stt3a (dolichyl-diphosphooligosaccharide--protein glycotransferase) in Xenopus tropicalis

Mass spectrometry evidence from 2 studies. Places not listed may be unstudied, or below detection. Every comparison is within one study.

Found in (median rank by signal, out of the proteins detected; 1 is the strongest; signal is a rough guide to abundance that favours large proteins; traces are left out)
* embryo	no. 380 of 1900 (1 study)
* back skin	no. 930 of 2100 (1 study)
* toe tip with claw	no. 1300 of 2100 (1 study)

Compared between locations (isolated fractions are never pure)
* clawless outer toe tips vs back skin [Xenopus tropicalis]: 18x lower (n=3)